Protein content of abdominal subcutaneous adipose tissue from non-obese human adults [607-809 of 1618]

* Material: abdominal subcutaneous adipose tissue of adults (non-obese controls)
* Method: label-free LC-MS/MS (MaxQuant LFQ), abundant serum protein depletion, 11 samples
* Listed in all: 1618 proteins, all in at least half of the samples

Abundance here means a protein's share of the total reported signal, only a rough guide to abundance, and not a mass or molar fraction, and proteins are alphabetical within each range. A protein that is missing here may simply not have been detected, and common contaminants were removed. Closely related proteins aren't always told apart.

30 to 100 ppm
AAMDC (Mth938 domain-containing protein); AARS1 (Alanine--tRNA ligase, cytoplasmic); ABHD10 (Palmitoyl-protein thioesterase ABHD10, mitochondrial); ACACA (Acetyl-CoA carboxylase 1); ACOT1 (Acyl-coenzyme A thioesterase 1); ACOX1 (Peroxisomal acyl-coenzyme A oxidase 1); ACSF2 (Medium-chain acyl-CoA ligase ACSF2, mitochondrial); ACY1 (Aminoacylase-1); ADD1 (Alpha-adducin); ADK (Adenosine kinase); ANXA3 (Annexin A3); APEH (Acylamino-acid-releasing enzyme); APEX1 (DNA repair nuclease/redox regulator APEX1); APOA2 (Apolipoprotein A-II); APOC1 (Apolipoprotein C-I); APOC2 (Apolipoprotein C-II); ARL8B (ADP-ribosylation factor-like protein 8B); ASPN (Asporin); ATOX1 (Copper transport protein ATOX1); ATP2A2 (Sarcoplasmic/endoplasmic reticulum calcium ATPase 2); ATP5PB (ATP synthase peripheral stalk subunit b, mitochondrial); ATP5PO (ATP synthase peripheral stalk subunit OSCP, mitochondrial); ATP6V1A (V-type proton ATPase catalytic subunit A); BANF1 (Barrier-to-autointegration factor); BCAP31 (B-cell receptor-associated protein 31); BDH2 (Dehydrogenase/reductase SDR family member 6); BLVRA (Biliverdin reductase A).
CACNA2D1 (Voltage-dependent calcium channel subunit alpha-2/delta-1); CAP2 (Adenylyl cyclase-associated protein 2); CAPN1 (Calpain-1 catalytic subunit); CAPZA2 (F-actin-capping protein subunit alpha-2); CARHSP1 (Calcium-regulated heat-stable protein 1); CCT3 (T-complex protein 1 subunit gamma); CCT5 (T-complex protein 1 subunit epsilon); CCT6A (T-complex protein 1 subunit zeta); CCT7 (T-complex protein 1 subunit eta); CD248 (Endosialin); CD99 (CD99 antigen); CFD (Complement factor D); CFI (Complement factor I); CMBL (Carboxymethylenebutenolidase homolog); CNN1 (Calponin-1); CNN3 (Calponin-3); CNP (2',3'-cyclic-nucleotide 3'-phosphodiesterase); CNPY2 (Protein canopy homolog 2); COMT (Catechol O-methyltransferase); COPS4 (COP9 signalosome complex subunit 4); CORO1B (Coronin-1B); CORO1C (Coronin-1C); CPM (Carboxypeptidase M); CPPED1 (Serine/threonine-protein phosphatase CPPED1); CRYL1 (Lambda-crystallin homolog); CSPG4 (Chondroitin sulfate proteoglycan 4); CTSZ (Cathepsin Z).
CTTN (Src substrate cortactin); CYB5B (Cytochrome b5 type B); CYRIB (CYFIP-related Rac1 interactor B); DAG1 (Dystroglycan 1); DBN1 (Drebrin); DLAT (Dihydrolipoyllysine-residue acetyltransferase component of pyruvate dehydrogenase complex, mitochondrial); DMD (Dystrophin); DPP3 (Dipeptidyl peptidase 3); DPT (Dermatopontin); DYNC1I2 (Cytoplasmic dynein 1 intermediate chain 2); DYNLL2 (Dynein light chain 2, cytoplasmic); ECHDC1 (Ethylmalonyl-CoA decarboxylase); ECI1 (Enoyl-CoA delta isomerase 1, mitochondrial); EEF1D (Elongation factor 1-delta); EHD1 (EH domain-containing protein 1); EIF4H (Eukaryotic translation initiation factor 4H); EIF6 (Eukaryotic translation initiation factor 6); ELOB (Elongin-B); EML2 (Echinoderm microtubule-associated protein-like 2); ERH (Enhancer of rudimentary homolog); ETFDH (Electron transfer flavoprotein-ubiquinone oxidoreductase, mitochondrial); F11R (Junctional adhesion molecule A); FABP3 (Fatty acid-binding protein, heart); FKBP2 (Peptidyl-prolyl cis-trans isomerase FKBP2); GCLC (Glutamate--cysteine ligase catalytic subunit); GET3 (ATPase GET3); GGT5 (Glutathione hydrolase 5 proenzyme).
GNPDA1 (Glucosamine-6-phosphate deaminase 1); GPT (Alanine aminotransferase 1); GRB2 (Growth factor receptor-bound protein 2); GSS (Glutathione synthetase); H1-0 (Histone H1.0); H6PD (GDH/6PGL endoplasmic bifunctional protein); HDGF (Hepatoma-derived growth factor); HEXB (Beta-hexosaminidase subunit beta); HIBCH (3-hydroxyisobutyryl-CoA hydrolase, mitochondrial); HNRNPF (Heterogeneous nuclear ribonucleoprotein F); HNRNPUL2 (Heterogeneous nuclear ribonucleoprotein U-like protein 2); HPRT1 (Hypoxanthine-guanine phosphoribosyltransferase); HSD17B4 (Peroxisomal multifunctional enzyme type 2); HSDL2 (Hydroxysteroid dehydrogenase-like protein 2); IARS2 (Isoleucine--tRNA ligase, mitochondrial); IDH2 (Isocitrate dehydrogenase [NADP], mitochondrial); IDH3A (Isocitrate dehydrogenase [NAD] subunit alpha, mitochondrial); ILF3 (Interleukin enhancer-binding factor 3); IPO5 (Importin-5); ISOC2 (Isochorismatase domain-containing protein 2); IVD (Isovaleryl-CoA dehydrogenase, mitochondrial); KANK2 (KN motif and ankyrin repeat domain-containing protein 2); KTN1 (Kinectin); LAMP1 (Lysosome-associated membrane glycoprotein 1); LANCL1 (Glutathione S-transferase LANCL1); MAPRE1 (Microtubule-associated protein RP/EB family member 1); MARCKS (Myristoylated alanine-rich C-kinase substrate).
MFAP5 (Microfibrillar-associated protein 5); MIF (Macrophage migration inhibitory factor); MVP (Major vault protein); MYDGF (Myeloid-derived growth factor); MYL3 (Myosin light chain 3); NAGK (N-acetyl-D-glucosamine kinase); NAP1L1 (Nucleosome assembly protein 1-like 1); NAXE (NAD(P)H-hydrate epimerase); NDRG1 (Protein NDRG1); NDUFAB1 (Acyl carrier protein, mitochondrial); NDUFS1 (NADH-ubiquinone oxidoreductase 75 kDa subunit, mitochondrial); NEDD8 (Ubiquitin-like protein NEDD8); NIF3L1 (NIF3-like protein 1); NIT1 (Deaminated glutathione amidase); NME1 (Nucleoside diphosphate kinase A); NUCB1 (Nucleobindin-1); NUDT5 (ADP-sugar pyrophosphatase); PABPC1/PABPC3 (Polyadenylate-binding protein 1); PAFAH1B1 (Platelet-activating factor acetylhydrolase IB subunit beta); PALM2AKAP2 (PALM2-AKAP2 fusion protein); PCCA (Propionyl-CoA carboxylase alpha chain, mitochondrial); PCCB (Propionyl-CoA carboxylase beta chain, mitochondrial); PCK1 (Phosphoenolpyruvate carboxykinase, cytosolic [GTP]); PDGFRB (Platelet-derived growth factor receptor beta); PDLIM5 (PDZ and LIM domain protein 5); PFKL (ATP-dependent 6-phosphofructokinase, liver type); PGM2 (Phosphopentomutase).
PHB2 (Prohibitin-2); PPIF (Peptidyl-prolyl cis-trans isomerase F, mitochondrial); PPL (Periplakin); PPP1CB (Serine/threonine-protein phosphatase PP1-beta catalytic subunit); PREP (Prolyl endopeptidase); PRKACA (cAMP-dependent protein kinase catalytic subunit alpha); PSMB8 (Proteasome subunit beta type-8); PSMD9 (26S proteasome non-ATPase regulatory subunit 9); PTBP1 (Polypyrimidine tract-binding protein 1); RAB14 (Ras-related protein Rab-14); RAB1B (Ras-related protein Rab-1B); RAB5C (Ras-related protein Rab-5C); RAB6A (Ras-related protein Rab-6A); RAC1/RAC3 (Ras-related C3 botulinum toxin substrate 1); RACK1 (Small ribosomal subunit protein RACK1); RAN (GTP-binding nuclear protein Ran); RBM3 (RNA-binding protein 3); RETSAT (All-trans-retinol 13,14-reductase); RIDA (2-iminobutanoate/2-iminopropanoate deaminase); RPL10A (Large ribosomal subunit protein uL1); RPL12 (Large ribosomal subunit protein uL11); RPS19 (Small ribosomal subunit protein eS19); RPS21 (Small ribosomal subunit protein eS21); RRBP1 (Ribosome-binding protein 1); SARS1 (Serine--tRNA ligase, cytoplasmic); SEC22B (Vesicle-trafficking protein SEC22b); SEPTIN11 (Septin-11).
SEPTIN7 (Septin-7); SERPINF2 (Alpha-2-antiplasmin); SH3GLB1 (Endophilin-B1); SNCA (Alpha-synuclein); SNX1 (Sorting nexin-1); SNX2 (Sorting nexin-2); SNX6 (Sorting nexin-6); SRSF2 (Serine/arginine-rich splicing factor 2); SRSF3 (Serine/arginine-rich splicing factor 3); STAT5B (Signal transducer and activator of transcription 5B); STRAP (Serine-threonine kinase receptor-associated protein); STX12 (Syntaxin-12); STX7 (Syntaxin-7); SUB1 (Activated RNA polymerase II transcriptional coactivator p15); SUCLA2 (Succinate--CoA ligase [ADP-forming] subunit beta, mitochondrial); SUCLG1 (Succinate--CoA ligase [ADP/GDP-forming] subunit alpha, mitochondrial); SUMO2 (Small ubiquitin-related modifier 2); SUOX (Sulfite oxidase, mitochondrial); TCP1 (T-complex protein 1 subunit alpha); THBS1 (Thrombospondin-1); TOLLIP (Toll-interacting protein); TOMM70 (Mitochondrial import receptor subunit TOM70); TPP1 (Tripeptidyl-peptidase 1); TST (Thiosulfate sulfurtransferase); TUBA1A/TUBA3D/TUBA3C (Tubulin alpha-1A chain); TXNDC17 (Thioredoxin domain-containing protein 17); TXNRD1 (Thioredoxin reductase 1, cytoplasmic).
UBE2L3/UBE2L5 (Ubiquitin-conjugating enzyme E2 L3); UCHL3 (Ubiquitin carboxyl-terminal hydrolase isozyme L3); UFM1 (Ubiquitin-fold modifier 1); UGGT1 (UDP-glucose:glycoprotein glucosyltransferase 1); UQCRB (Cytochrome b-c1 complex subunit 7); UQCRFS1/UQCRFS1P1 (Cytochrome b-c1 complex subunit Rieske, mitochondrial); UQCRH (Cytochrome b-c1 complex subunit 6, mitochondrial); USP14 (Ubiquitin carboxyl-terminal hydrolase 14); UTRN (Utrophin); VAPA (Vesicle-associated membrane protein-associated protein A); VDAC1 (Non-selective voltage-gated ion channel VDAC1); VPS29 (Vacuolar protein sorting-associated protein 29); XRCC5 (X-ray repair cross-complementing protein 5); YAP1 (Transcriptional coactivator YAP1).